**Mus musculus G-protein-signaling modulator 1 (Gpsm1) [Q6IR34]**

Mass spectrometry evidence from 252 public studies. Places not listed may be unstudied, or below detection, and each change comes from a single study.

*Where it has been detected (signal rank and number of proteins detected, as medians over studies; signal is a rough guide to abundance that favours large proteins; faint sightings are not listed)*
* cortical neurons (Mus musculus with West Nile virus)	rank 470 of 4800 (1 study)
* olfactory bulb	rank 440 of 3600 (3 studies, 250 to 1300)
* primary neurons	rank 830 of 9200 (1 study)
* embryo head	rank 1300 of 7400 (1 study)
* cortical neurons	rank 1100 of 4900 (9 studies, middle half 780 to 1400)
* nucleus accumbens	rank 1200 of 5400 (1 study)
* thalamus	rank 1600 of 8800 (1 study)
* embryonic cerebral cortex	rank 1700 of 6200 (2 studies, 1400 to 1900)
* Purkinje cells	rank 1100 of 2600 (1 study)
* cortico-hippocampal neurons	rank 1300 of 3800 (1 study)
* cerebellum	rank 1500 of 4500 (10 studies, middle half 1200 to 1900)
* hippocampal neurons	rank 1900 of 7300 (2 studies, 1800 to 2100)
* cultured hippocampal neurons	rank 1500 of 4400 (1 study)
* cortical cultures	rank 760 of 1100 (1 study)
* retina	rank 1900 of 6100 (5 studies, 1500 to 4500)
* neocortex	rank 1700 of 5100 (1 study)
* heart left ventricle	rank 1600 of 4200 (1 study)
* brainstem	rank 1800 of 5000 (2 studies, 1500 to 2000)
* skin fibroblasts	rank 1800 of 5400 (1 study)
* neuroblastoma tumor	rank 2300 of 8200 (2 studies, 1800 to 2800)
* hypothalamus	rank 2000 of 6300 (6 studies, 1600 to 3300)
* left ventricle	rank 1900 of 4900 (4 studies, 1700 to 2600)
* neural stem cells	rank 2100 of 6200 (2 studies, 2100 to 2200)
* B16-F10 cells	rank 2300 of 7400 (1 study)
* right ventricle	rank 1900 of 5000 (2 studies, 1700 to 2100)
* retinal progenitor cells	rank 1900 of 4700 (1 study)
* heart	rank 1800 of 4300 (18 studies, middle half 1600 to 2200)
* cerebral cortex	rank 2100 of 5600 (12 studies, middle half 1500 to 2700)
* mast cells	rank 2300 of 6600 (1 study)
* brain	rank 2100 of 5800 (32 studies, middle half 1800 to 2400)
* somites	rank 2400 of 7500 (1 study)
* prefrontal cortex	rank 2200 of 6200 (3 studies, 2100 to 2700)
* ovary	rank 2400 of 6900 (2 studies, 1800 to 3000)
* spinal cord stem cell cultures	rank 2000 of 4900 (1 study)
* pancreatic islets	rank 2300 of 5900 (5 studies, 1300 to 4700)
* cortical astrocytes	rank 2400 of 6500 (1 study)
* anterior presomitic mesoderm	rank 2600 of 7500 (1 study)
* blood basophils	rank 1900 of 3700 (1 study)
* neural progenitor cells	rank 2100 of 4600 (2 studies, 1300 to 2900)
* mixed forebrain culture	rank 1800 of 3300 (1 study)
* midbrain	rank 2300 of 5100 (1 study)
* neural retina	rank 2500 of 6200 (2 studies, 2300 to 2700)
* posterior presomitic mesoderm	rank 2700 of 7400 (1 study)
* inhibitory forebrain neurons	rank 1900 of 3800 (1 study)
* pancreatic beta cells	rank 1700 of 2700 (2 studies, 450 to 2900)
* striatum	rank 2400 of 5700 (7 studies, 1900 to 4300)
* small cell lung cancer cells	rank 2500 of 5700 (1 study)
* thoracic aorta	rank 3000 of 7900 (1 study)
* right atrium	rank 2500 of 5500 (1 study)
* head	rank 2600 of 5800 (1 study)
* left atrium	rank 2600 of 5500 (1 study)
* lung adenocarcinoma cells	rank 2600 of 5500 (1 study)
* ventral tegmental area	rank 2000 of 3200 (1 study)
* spermatocytes	rank 2900 of 7000 (1 study)
* GT1-7 cells	rank 2200 of 3700 (1 study)
* cardiac outflow tract	rank 2900 of 6200 (1 study)
* testis	rank 3000 of 6600 (6 studies, 1500 to 4400)
* NSC-34 cells	rank 2900 of 6300 (1 study)
* spinal cord	rank 2200 of 3400 (4 studies, 1600 to 2400)
* sciatic nerve	rank 3000 of 6400 (5 studies, 1700 to 4300)
* hippocampus	rank 2600 of 4900 (27 studies, middle half 2100 to 3200)
* Neuro-2a cells	rank 3200 of 7200 (2 studies, 2800 to 3700)
* tenocytes	rank 3100 of 6200 (1 study)
* corpus callosum	rank 2900 of 5100 (2 studies, 2600 to 3200)
* blood progenitor cells	rank 3700 of 8300 (1 study)
* fibroblasts	rank 3700 of 7900 (1 study)
* embryonic fibroblasts	rank 3600 of 7300 (8 studies, middle half 2800 to 4000)
* embryo	rank 3200 of 5700 (1 study)
* forebrain	rank 3700 of 7600 (1 study)
* cortex	rank 2800 of 4200 (1 study)
* MH22a cells	rank 3400 of 6300 (1 study)
* primary myoblasts	rank 3300 of 6000 (1 study)
* muscle stem cells	rank 3600 of 6900 (1 study)
* podocytes	rank 3800 of 7400 (1 study)
* pancreatic epithelial cells	rank 3200 of 5400 (1 study)
* astrocytes	rank 3500 of 6200 (1 study)
* ML-1 cells	rank 3800 of 7100 (1 study)
* N9 microglia	rank 3600 of 6300 (1 study)
* B16 cells	rank 3400 of 5600 (1 study)
* mini-oocytes	rank 3500 of 6000 (1 study)
* C2C12 cells	rank 3900 of 7200 (1 study)
* thymus	rank 4400 of 8000 (1 study)
* bone marrow inflammatory monocytes	rank 4000 of 6700 (1 study)
* kidney	rank 4800 of 9400 (2 studies, 4200 to 5400)
* IMG microglial cells	rank 4500 of 8100 (1 study)
* lung	rank 4400 of 7900 (7 studies, 3300 to 4800)
* spermatogonia	rank 4300 of 7300 (1 study)
* Th2 cells	rank 4300 of 7200 (2 studies, 4000 to 4500)
* Ba/F3 cells	rank 3900 of 5700 (1 study)
* bone marrow-derived macrophages	rank 4600 of 7800 (1 study)
* NIH-3T3 cells	rank 4300 of 6800 (1 study)
* B cells	rank 4400 of 7000 (2 studies, 4200 to 4600)
* T cells	rank 4200 of 6100 (1 study)
* dorsal root ganglion	rank 5000 of 8800 (2 studies, 4700 to 5400)
* hematopoietic progenitor cells	rank 4400 of 6600 (1 study)
* CD8+ T cells	rank 4900 of 7700 (3 studies, 4500 to 5400)
* glomeruli	rank 5900 of 9700 (1 study)
* spleen	rank 5400 of 8200 (2 studies, 5100 to 5700)

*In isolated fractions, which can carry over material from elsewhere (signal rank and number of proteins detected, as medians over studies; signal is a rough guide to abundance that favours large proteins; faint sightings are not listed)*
* frontal cortex, synaptosomes	rank 570 of 3000 (1 study)
* cortical neuron neurites, neurites	rank 780 of 4500 (1 study)
* spinal cord, insoluble fraction	rank 1000 of 3800 (1 study)
* cortical neuron soma, soma	rank 1300 of 5800 (1 study)
* cerebral cortex, synaptoneurosomes	rank 1900 of 8600 (1 study)
* cerebral cortex, cytosol	rank 2400 of 8200 (1 study)

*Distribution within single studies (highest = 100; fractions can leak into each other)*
* cerebellum 100, cerebral cortex 62, hippocampus 47
* brain 100, liver 43, kidney 39
* fractions of neural stem cells: cytosol 100, whole 82, nucleus 21
* olfactory bulb 100, cerebellum 37, tectum 31, striatum 27, down to hippocampus 18

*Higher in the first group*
* splenic CD23+ B cells from mice, purified and stimulated in vitro | TLR9 ligand added vs none, in wild-type B cells stimulated with anti-IgM and anti-CD40 | 1.3× (n=4)
* B cells purified from lymph nodes of adult C57BL/6 mice | anti-CD40 + IL-4 (40 h) vs naive | 1.7× (n=3)
* B cells purified from lymph nodes of adult C57BL/6 mice | anti-IgM + anti-CD40 + IL-4 (40 h) vs naive | 1.5× (n=3)
* B cells purified from lymph nodes of adult C57BL/6 mice | anti-IgM + IL-4 (40 h) vs naive | 1.6× (n=3)
* mouse embryonic stem cell-derived gastruloids | 72 h vs 0 h | 1.8× (n=3)
* mouse embryonic stem cell-derived gastruloids | 96 h vs 0 h | 2.1× (n=3)
* mouse embryonic stem cell-derived gastruloids | 120 h vs 0 h | 2.5× (n=3)
* ultrapure mitochondria isolated from hearts of 17-week-old mice | Ssbp1 knockout vs control | 2.3× (n=5)
* mouse kidney medullary (KM) cells | ethanol vs untreated, in wild-type cells | quantified only in WT EtOH (n=3)
* mouse kidney medullary (KM) cells | ethanol vs untreated, in Bbs4 knockout cells | quantified only in Bbs4 KO EtOH (n=3)
* neocortex lysate of CD-1 mice | E15.5 vs E14 | 2× (n=3)
* sorted male germ cells from mouse testis | early diplotene vs late pachytene spermatocytes | 20× (n=3)

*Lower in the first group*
* 3T3-L1 adipocytes differentiated in culture | Lactobacillus reuteri lysate vs untreated, day 2 of differentiation | 1.6× (n=4)
* primary B cells from mouse lymph nodes | activated vs naive | 3.7× (n=3)
* CD19+ B cells sorted from lymph nodes of adult C57BL/6 mice | LPS and IL-4 (24 h) vs naive | 2.8× (n=3)
* brain of C57BL/6J mice | 4 weeks vs 1 week of age | 2.5× (n=9)
* C2C12 mouse myoblast cells | Zbed6 knockout vs wild type | 1.7×
* cultured primary cortical neurons from mouse embryos (DIV7) | glutamate (240 min) vs untreated | 2.1× (n=3)
* heart tissue of mice | heterozygous Chchd10 mutant knock-in vs wild type | 1.9× (n=4)
* kidney of C57BL/6J mice | 4 weeks vs 1 week of age | 1.9× (n=10)
* left ventricle of adult mice | high-fat diet, L-NAME and chronic hypoxia vs standard chow diet | 2.2× (n=5)
* left ventricle of adult mice | chronic hypoxia added to high-fat diet and L-NAME vs high-fat diet and L-NAME alone | 1.6× (n=5)
* mouse embryonic fibroblast (MEF) cells | osmotic stress (sucrose 450 mosm/L, 24 h) vs control medium, both mock transfected | quantified only in mock control (n=5)
* pancreas of mice | cerulein-induced acute pancreatitis vs sham | 1.6× (n=6)
* pancreatic islets of female mice | beta-cell Vps41 knockout vs floxed control | 3.1× (n=3)
* right ventricle of mice | Pkp2 conditional knockout vs control | 1.5× (n=5)
* right ventricle of adult mice | high-fat diet, L-NAME and chronic hypoxia vs standard chow diet | 2× (n=4)
* sorted male germ cells from mouse testis | zygotene vs leptotene spermatocytes | 3.8× (n=3)

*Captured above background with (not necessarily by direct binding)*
* streptavidin pull-downs of biotinylated proteins from cultured mouse embryonic cortical neurons | Myc-BirA*-TRIM9 deltaRING pull-down vs Myc-BirA* alone | 2.2× (n=2)
* streptavidin pull-downs of biotinylated proteins from cultured mouse embryonic cortical neurons | Myc-BirA*-TRIM67 deltaRING pull-down vs Myc-BirA* alone | 4.1× (n=2)
* anti-AP-2α pull-downs from embryonic mouse telencephalon (cortex) lysates vs anti-IgG pull-downs from embryonic mouse telencephalon (cortex) lysates | AP-2α pull-down vs control IgG | quantified only in AP-2α pull-down (n=5)
* biotinylated proteins captured from hippocampal CA1 pyramidal neurons of mice | Homer1 intrabody-TurboID vs control TurboID | 4.1× (n=4)

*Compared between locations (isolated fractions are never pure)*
* Mus musculus | brain capillary fraction vs whole brain lysate | 1.7× lower (n=4)
* Mus musculus | isolated brain endothelial cells vs full brain tissue | 28× lower (n=4)
* Mus musculus synaptic membranes | cerebellum vs hippocampus, males | 2.4× higher (n=4)
* Mus musculus | cerebellum vs frontal cortex | 1.7× higher (n=8)
* Mus musculus | kidney vs brain | 2.6× lower (n=2)
* heart tissue of mice | left atrium vs left ventricle | 1.7× lower (n=3)
* Mus musculus | liver vs brain | 2.3× lower (n=2)
* mouse neural stem cells | nucleus vs whole cell input | 3.8× lower (n=4)
* mouse neural stem cells | nucleus vs cytosol | 4.7× lower (n=4)

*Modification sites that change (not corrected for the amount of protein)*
* S469 phosphorylation (Q6IR34): cultured hippocampal neurons from mouse embryos (DIV21) | high KCl (56 mM, 5 min) vs low KCl (5.6 mM, 5 min) | 2.5× lower (n=4)
* S490 phosphorylation (Q6IR34): mouse Ba/F3 pro-B cells expressing JAK2 V617F | Ybx1 shRNA knockdown vs non-targeting shRNA | 1.8× higher (n=4)
* S490 phosphorylation (Q6IR34): Erk1-knockout, Erk2-null mouse embryonic stem cells expressing analogue-sensitive Erk2 Q103A and inducible cRAF-ErT2 | 4OHT induction of cRAF-ErT2 (2 h) vs non-induced, both with DMSO | 1.8× higher (n=3)
* S490 phosphorylation (Q6IR34): Erk1-knockout, Erk2-null mouse embryonic stem cells expressing analogue-sensitive Erk2 Q103A and inducible cRAF-ErT2 | 1-NM-PP1 vs DMSO pretreatment, both with 4OHT induction | 1.8× lower (n=3)
* S567 phosphorylation (Q6IR34): left ventricle tissue of adult mice | enalapril and metoprolol vs saline, in sham-operated mice | 6.6× lower (n=6)
* S567 phosphorylation (Q6IR34): isolated pancreatic islets of mice | norepinephrine (30 min) vs untreated | 2.3× lower (n=3)
* S570 phosphorylation (Q6IR34): isolated pancreatic islets of mice | norepinephrine (30 min) vs untreated | 1.8× lower (n=3)
* S653 phosphorylation (Q6IR34): quiescent primary lung fibroblasts from mice, grown to confluence in culture | 32 °C vs 37 °C, both in 350 mOsm/l medium | 1.3× higher (n=2)
* S653 phosphorylation (Q6IR34): striatum of mice | low dose SKF vs vehicle | 20× higher (n=4)
* T546 phosphorylation (Q6IR34): mouse 3T3-L1 adipocytes differentiated in culture | insulin (100 nM, 10 min) vs no insulin, in control cells | 2× higher (n=6)
* Y308 phosphotyrosine (Q6IR34): mouse NMuMG mammary epithelial cells stably expressing the indicated construct | Fgfr2 lacking exon 18 vs full-length Fgfr2 | 3.2× higher (n=3)